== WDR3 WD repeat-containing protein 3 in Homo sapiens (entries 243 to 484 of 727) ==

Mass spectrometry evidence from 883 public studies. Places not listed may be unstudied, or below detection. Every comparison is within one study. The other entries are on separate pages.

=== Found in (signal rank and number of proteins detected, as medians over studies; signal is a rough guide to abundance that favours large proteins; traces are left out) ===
- OE33 cells [no. 1600 of 4600 (2 studies, 1300 to 1900)]
- colon goblet cells [no. 1900 of 6800 (1 study)]
- HaCaT cells [no. 2000 of 7100 (4 studies, 820 to 2600)]
- MFM223 and MDA-MB-231 cells [no. 2000 of 6900 (1 study)]
- Expi293F cells [no. 1400 of 3400 (1 study)]
- liver sinusoidal endothelial cells [no. 2000 of 6800 (1 study)]
- MCF-7 cells [no. 1900 of 6400 (20 studies, middle half 1600 to 2200)]
- MV4-11 cells [no. 1900 of 6300 (6 studies, 1100 to 4700)]
- kidney tubular epithelial cells [no. 2300 of 9200 (1 study)]
- RS4;11 cells [no. 1800 of 5800 (1 study)]
- HT-1080 cells [no. 1700 of 5000 (5 studies, 540 to 3000)]
- Caco-2 cells (Homo sapiens with Severe acute respiratory syndrome coronavirus 2) [no. 1700 of 5100 (4 studies, 1200 to 2300)]
- HSMM-C3 cells [no. 1500 of 4100 (1 study)]
- DLD-1 cells [no. 1500 of 3800 (9 studies, middle half 1300 to 1600)]
- HepG2 cells [no. 1900 of 6200 (19 studies, middle half 1600 to 2500)]
- Ewing sarcoma cells [no. 2100 of 7300 (1 study)]
- neural progenitor cells [no. 2100 of 7300 (3 studies, 2000 to 3800)]
- KG-1a cells [no. 1900 of 6000 (1 study)]
- IGROV1 cells [no. 1700 of 5200 (1 study)]
- MM6 cells [no. 1900 of 5900 (1 study)]
- endothelial cells [no. 1600 of 4300 (1 study)]
- LNCaP AI cells [no. 2000 of 6700 (1 study)]
- OVCAR-8 cells [no. 1900 of 6300 (2 studies, 1200 to 2700)]
- NCI-H23 cells [no. 1800 of 5400 (2 studies, 1500 to 2100)]
- PL-21 cells [no. 1900 of 5700 (1 study)]
- A549 cells (Homo sapiens with Influenza B virus) [no. 1800 of 5300 (1 study)]
- naive T cells [no. 1800 of 5400 (1 study)]
- THP-1 cells [no. 1800 of 5100 (15 studies, middle half 1400 to 2600)]
- iPSC-derived neuronal cells [no. 2200 of 7600 (1 study)]
- HT-29 cells [no. 2100 of 7100 (6 studies, 1100 to 2600)]
- CuFi-5 cells [no. 1500 of 3700 (1 study)]
- 22Rv1 cells [no. 1900 of 6000 (5 studies, 620 to 4000)]
- MD55A3 cells [no. 2200 of 7700 (1 study)]
- SET-2 cells [no. 1900 of 5900 (1 study)]
- T cells [no. 1600 of 4000 (3 studies, 1400 to 1900)]
- U251 cells [no. 2000 of 6600 (2 studies, 1900 to 2200)]
- A549 cells [no. 2000 of 6400 (23 studies, middle half 1500 to 2700)]
- MOLM-13 cells [no. 1700 of 4800 (4 studies, 430 to 2000)]
- KM12C cells [no. 2100 of 6800 (1 study)]
- CHP-212 cells [no. 1100 of 1900 (1 study)]
- OCI-AML3 cells [no. 1700 of 4300 (3 studies, 1300 to 2100)]
- mesenchymal stem cells [no. 2100 of 6900 (2 studies, 1300 to 2900)]
- 451Lu cells [no. 1600 of 4000 (1 study)]
- iPSC-derived cardioids [no. 1700 of 4600 (1 study)]
- Mono-Mac-6 cells [no. 2000 of 6000 (1 study)]
- PEER cells [no. 1500 of 3400 (1 study)]
- lymphoblastoid cells [no. 1300 of 2700 (1 study)]
- JHOC-5 cells [no. 2100 of 6900 (2 studies, 1900 to 2400)]
- MOLT-4 cells [no. 2000 of 6100 (1 study)]
- Kasumi-1 cells [no. 1900 of 5200 (2 studies, 1800 to 1900)]
- NT2-D1 cells [no. 1800 of 4800 (1 study)]
- Ewing sarcoma xenograft tumors (Homo sapiens with Mus musculus) [no. 1900 of 5600 (1 study)]
- NCI-H660 cells [no. 2500 of 9500 (1 study)]
- C1R cells [no. 1200 of 2200 (1 study)]
- lymphoma cell lines [no. 2500 of 9100 (1 study)]
- CD34+ bone marrow cells [no. 1700 of 4100 (1 study)]
- bone marrow mesenchymal stem cells [no. 2000 of 5500 (2 studies, 1300 to 2600)]
- T47D cells [no. 2000 of 5700 (4 studies, 290 to 2700)]
- CD34+ hematopoietic stem/progenitor cells [no. 2200 of 7000 (1 study)]
- HFFF2 cells [no. 2200 of 6700 (1 study)]
- CD4+CCR6+ T cells [no. 1900 of 5000 (1 study)]
- HUVEC-CS cells [no. 2100 of 5900 (1 study)]
- umbilical vein endothelial cells [no. 2000 of 5600 (4 studies, 380 to 2900)]
- DU145 cells [no. 2100 of 6200 (2 studies, 1700 to 2500)]
- OVSAHO cells [no. 1900 of 5000 (1 study)]
- osteoblasts [no. 2300 of 7100 (1 study)]
- iPSC-derived endothelial cells [no. 2200 of 6700 (1 study)]
- KM12L4a cells [no. 2100 of 5600 (1 study)]
- AsPC-1 cells [no. 2000 of 5300 (2 studies, 1500 to 2600)]
- H9 embryonic stem cells [no. 1900 of 4600 (1 study)]
- Huh7 cells [no. 2400 of 7400 (9 studies, middle half 1300 to 2600)]
- limbal epithelial stem cells [no. 1800 of 4100 (1 study)]
- Merkel cell carcinoma xenograft tumor (Homo sapiens with Mus musculus) [no. 2900 of 11000 (1 study)]
- cholangiocytes [no. 2400 of 7500 (1 study)]
- mesangial cells [no. 2300 of 6800 (1 study)]
- AGS cells [no. 2000 of 5300 (3 studies, 1800 to 2200)]
- MOLT-16 cells [no. 1600 of 3400 (1 study)]
- memory T cells [no. 2100 of 5500 (1 study)]
- Capan-2 cells [no. 2000 of 4900 (1 study)]
- LN-229 cells [no. 1500 of 2900 (1 study)]
- induced neurons [no. 2300 of 6700 (4 studies, 1900 to 4100)]
- cancer-associated fibroblasts [no. 2300 of 6700 (2 studies, 1800 to 2900)]
- 92-1 cells [no. 1600 of 2900 (1 study)]
- colorectal tumor [no. 2600 of 8000 (2 studies, 450 to 4700)]
- SUP-T1 cells [no. 1600 of 3100 (1 study)]
- SK-N-SH cells (Homo sapiens with Severe acute respiratory syndrome coronavirus 2) [no. 2000 of 4600 (1 study)]
- NCI-H838 cells [no. 1600 of 3100 (1 study)]
- iPSC-derived cardiomyocyte differentiation culture [no. 1900 of 4400 (1 study)]
- HCT-15 cells [no. 2200 of 5400 (1 study)]
- SW48 cells [no. 1700 of 3400 (1 study)]
- 143B cells [no. 2000 of 4500 (1 study)]
- AC16 cells [no. 2400 of 6500 (2 studies, 1800 to 3000)]
- AC16 cells (Homo sapiens with Severe acute respiratory syndrome coronavirus 2) [no. 2000 of 4400 (1 study)]
- MDA-MB-435 cells [no. 1400 of 2000 (1 study)]
- HUVEC [no. 2400 of 6500 (5 studies, 2100 to 3800)]
- HBEC3-KT cells [no. 2000 of 4600 (1 study)]
- iPSC-derived microglia [no. 2500 of 6700 (2 studies, 1900 to 3000)]
- embryoid bodies [no. 2600 of 7200 (1 study)]
- bone marrow plasma cells [no. 2100 of 4900 (2 studies, 1500 to 2700)]
- ChiPS4 cells [no. 1900 of 3900 (1 study)]
- KARPAS-45 cells [no. 1800 of 3400 (1 study)]
- enteroids [no. 2400 of 6300 (1 study)]
- MRC-5 cells [no. 2100 of 4700 (2 studies, 1300 to 2900)]
- C-28/I2 cells [no. 1900 of 3800 (1 study)]
- RPE1 cells [no. 2100 of 4600 (3 studies, 1900 to 3100)]
- H1299 cells [no. 2400 of 5900 (2 studies, 1800 to 3000)]
- CHLA-266 cells [no. 1600 of 2700 (1 study)]
- myospheres [no. 1500 of 2500 (1 study)]
- head and neck squamous cell carcinoma tumor [no. 3000 of 9200 (1 study)]
- ECRF24 cells [no. 1800 of 3300 (1 study)]
- placenta barrier model [no. 2600 of 7000 (1 study)]
- BT-474 cells [no. 2400 of 5600 (3 studies, 460 to 2600)]
- PNT1A cells [no. 2300 of 5300 (1 study)]
- kidney organoids [no. 2100 of 4200 (1 study)]
- BJ-5ta cells [no. 2500 of 6400 (1 study)]
- 2102Ep cells [no. 1800 of 3200 (1 study)]
- keratinocytes [no. 2000 of 4100 (6 studies, 1500 to 3100)]
- K029A cells [no. 2600 of 6600 (1 study)]
- astrocytes (Homo sapiens with Human immunodeficiency virus 1 with Severe acute respiratory syndrome coronavirus 2) [no. 2400 of 5600 (1 study)]
- A549-hACE2 cells (Homo sapiens with Severe acute respiratory syndrome coronavirus 2) [no. 2600 of 6700 (1 study)]
- pericytes [no. 2600 of 6500 (1 study)]
- EGI-1 cells [no. 2400 of 5800 (1 study)]
- organotypic epidermis [no. 2600 of 6700 (1 study)]
- HFF-1 cells (Homo sapiens with Human betaherpesvirus 5) [no. 2300 of 5100 (1 study)]
- SCC13 cells [no. 2100 of 4400 (1 study)]
- astrocytes [no. 2400 of 5600 (1 study)]
- SaOS-2 cells [no. 2400 of 5400 (2 studies, 1100 to 3600)]
- pancreatic stellate cells [no. 2100 of 4200 (1 study)]
- OMM2.5 cells [no. 1900 of 3400 (1 study)]
- SK-OV-3 cells [no. 2300 of 4900 (2 studies, 2200 to 2400)]
- GSC456 glioblastoma stem cells [no. 2700 of 7000 (1 study)]
- A431/CCKBR cells [no. 1900 of 3500 (1 study)]
- A549-hACE2 cells [no. 2700 of 6700 (1 study)]
- LP-1 cells [no. 2900 of 8100 (1 study)]
- Ramos cells [no. 2200 of 4500 (5 studies, 1100 to 2700)]
- C3A cells [no. 1900 of 3400 (1 study)]
- A1847 cells [no. 2200 of 4400 (1 study)]
- NCH82 cells [no. 1700 of 2600 (1 study)]
- patient-derived tumoroids [no. 2700 of 6600 (1 study)]
- cerebral organoids [no. 2300 of 4700 (7 studies, 1300 to 4800)]
- ERα-CALUX cells [no. 2300 of 4700 (1 study)]
- UPMM3 cells [no. 1900 of 3200 (1 study)]
- MM.1S cells [no. 2600 of 5900 (7 studies, 820 to 3400)]
- peripheral blood leukocytes [no. 2100 of 4100 (1 study)]
- midbrain organoids [no. 2700 of 6300 (1 study)]
- CD8+ CAR-T cells [no. 2700 of 6400 (1 study)]
- astrocytes (Homo sapiens with Severe acute respiratory syndrome coronavirus 2) [no. 2500 of 5600 (1 study)]
- THP-1 macrophages [no. 2500 of 5500 (6 studies, 940 to 3600)]
- Huh7 xenograft tumor (Homo sapiens with Mus musculus) [no. 2300 of 4400 (1 study)]
- UPMD2 cells [no. 1900 of 3200 (1 study)]
- prostate cancer organoids [no. 2900 of 7100 (1 study)]
- ACHN cells [no. 2000 of 3400 (1 study)]
- WPMY-1 cells [no. 1900 of 3100 (1 study)]
- MRC-5 cells (Homo sapiens with Simian adenovirus Y25 with Severe acute respiratory syndrome coronavirus 2) [no. 2700 of 5900 (1 study)]
- lentoid bodies [no. 3300 of 8700 (1 study)]
- adipocytes [no. 1900 of 3000 (1 study)]
- glioma stem cells [no. 2900 of 7000 (3 studies, 1600 to 3200)]
- SK-HEP-1 cells [no. 2100 of 3600 (1 study)]
- pericytes (Homo sapiens with Human immunodeficiency virus 1 with Severe acute respiratory syndrome coronavirus 2) [no. 2900 of 6500 (1 study)]
- neural stem cells [no. 3200 of 8400 (2 studies, 2700 to 3700)]
- granulosa cells [no. 2500 of 5200 (2 studies, 2100 to 3000)]
- mobilized peripheral blood CD34+ cells [no. 3200 of 8300 (1 study)]
- dermal fibroblasts [no. 2700 of 5900 (5 studies, 1800 to 4400)]
- foreskin fibroblasts [no. 3000 of 7200 (1 study)]
- HPB-ALL cells [no. 2000 of 3200 (1 study)]
- trophoblast stem cells [no. 2600 of 5200 (2 studies)]
- HK-2 cells [no. 2400 of 4600 (2 studies)]
- hCMEC/D3 cells [no. 2700 of 5500 (2 studies, 2200 to 3100)]
- IMR-32 cells [no. 2000 of 3200 (1 study)]
- HFF-1 cells [no. 2600 of 5400 (3 studies, 2500 to 3200)]
- hepatic stellate cells [no. 2900 of 6400 (1 study)]
- iPSC-derived myoblasts [no. 2700 of 5700 (1 study)]
- coronary artery smooth muscle cells [no. 2300 of 4000 (1 study)]
- OCI cells [no. 1900 of 2900 (1 study)]
- MCF7-TR cells [no. 2000 of 3100 (1 study)]
- retinal pigment epithelium [no. 3100 of 7100 (1 study)]
- pericytes (Homo sapiens with Severe acute respiratory syndrome coronavirus 2) [no. 2900 of 6500 (1 study)]
- HEL cells [no. 2700 of 5500 (1 study)]
- RPTEC/TERT1 cells [no. 2300 of 4000 (1 study)]
- testis [no. 2800 of 5700 (1 study)]
- skin tumor [no. 3000 of 6500 (1 study)]
- chronic lymphocytic leukemia cells [no. 2300 of 4000 (2 studies, 2000 to 2600)]
- IMR-90 cells [no. 3200 of 7500 (1 study)]
- lung [no. 3700 of 9800 (2 studies, 2500 to 4800)]
- HSB-2 cells [no. 2200 of 3300 (1 study)]
- KGN cells [no. 2400 of 4100 (1 study)]
- SK-N-SH cells (Homo sapiens with Japanese encephalitis virus) [no. 2100 of 3200 (1 study)]
- SK-N-SH cells (Homo sapiens with West Nile virus) [no. 2100 of 3200 (1 study)]
- intestinal epithelial cell monolayers [no. 2800 of 5500 (1 study)]
- iPSC-derived neurons [no. 3100 of 6900 (5 studies, 1500 to 4400)]
- Caki-2 cells [no. 2200 of 3300 (1 study)]
- brain microvascular endothelial cells [no. 2600 of 4900 (5 studies, 2300 to 3300)]
- CD4+ CAR-T cells [no. 2700 of 5100 (1 study)]
- Caki-1 cells [no. 2200 of 3400 (1 study)]
- choroid plexus organoids [no. 3000 of 6300 (1 study)]
- SK-N-SH cells [no. 2200 of 3300 (1 study)]
- craniopharyngioma [no. 2800 of 5300 (1 study)]
- NCI-H1650 cells [no. 2200 of 3300 (1 study)]
- NCI-H2030 cells [no. 2900 of 5600 (2 studies, 2600 to 3200)]
- hematopoietic stem cells [no. 2300 of 3500 (1 study)]
- thymus [no. 2100 of 3100 (1 study)]
- AMO-1 cells [no. 2800 of 5300 (1 study)]
- soleus muscle [no. 2900 of 5800 (1 study)]
- CaOV3 cells [no. 2700 of 5000 (1 study)]
- pancreatic islets [no. 2600 of 4700 (1 study)]
- breast tumor [no. 2600 of 4600 (3 studies, 1700 to 3200)]
- SK-MEL-239 cells [no. 2700 of 4700 (1 study)]
- monocyte-derived macrophages [no. 3100 of 6200 (2 studies, 2200 to 4000)]
- MKL-1 cells (Homo sapiens with Merkel cell polyomavirus) [no. 2400 of 3900 (1 study)]
- HK-2 cells (Homo sapiens with Severe acute respiratory syndrome coronavirus 2) [no. 2600 of 4300 (1 study)]
- Ishikawa cells [no. 3200 of 6800 (1 study)]
- Huh1 cells [no. 3000 of 5900 (2 studies, 2400 to 3700)]
- iPSC-derived dopaminergic neurons [no. 3700 of 8800 (1 study)]
- colon organoids [no. 3400 of 7500 (1 study)]
- A549 cells (Homo sapiens with Severe acute respiratory syndrome coronavirus 2) [no. 2700 of 4500 (3 studies, 1800 to 2900)]
- leukemic stem/progenitor cells [no. 3500 of 7800 (1 study)]
- QH cells [no. 2400 of 3500 (1 study)]
- iPSC-derived midbrain progenitor cells [no. 3300 of 6700 (1 study)]
- lung adenocarcinoma cells [no. 3400 of 7100 (2 studies, 1300 to 5500)]
- metastatic pancreatic ductal adenocarcinoma tumor [no. 3400 of 7000 (1 study)]
- iPSC-derived astrocytes [no. 3400 of 6800 (3 studies, 3100 to 4200)]
- blastocyst [no. 3100 of 5800 (1 study)]
- skin organoid epidermis [no. 3500 of 7100 (1 study)]
- BT40 cells [no. 2800 of 4600 (1 study)]
- DKFZ-BT40 cells [no. 3100 of 5600 (1 study)]
- coronary artery endothelial cells [no. 2900 of 4800 (1 study)]
- pelvis bone marrow [no. 3100 of 5500 (1 study)]
- pancreatic neuroendocrine neoplasm [no. 3500 of 7000 (1 study)]
- iPSC-derived astrocytes (Homo sapiens with JC polyomavirus) [no. 3700 of 7600 (1 study)]
- DKFZ-BT66 cells [no. 3200 of 5700 (1 study)]
- low-grade serous ovarian carcinoma cell lines [no. 3100 of 5500 (1 study)]
- melanoma [no. 3600 of 7400 (2 studies, 3600 to 3700)]
- liver [no. 3100 of 5400 (4 studies, 2600 to 4200)]
- esophagus [no. 3300 of 5900 (2 studies, 3000 to 3500)]
- NCI-H292 cells [no. 3300 of 6000 (1 study)]
- medulloblastoma [no. 3600 of 7200 (1 study)]
- brain endothelial cells [no. 4000 of 8500 (1 study)]
- kidney tubulointerstitium [no. 3600 of 6800 (1 study)]
- liver metastasis [no. 3700 of 7000 (1 study)]
- OECM-1 cells [no. 3600 of 6700 (1 study)]
- iPSC-derived retinal pigment epithelium [no. 3800 of 7600 (1 study)]
- KURAMOCHI cells [no. 3100 of 5100 (1 study)]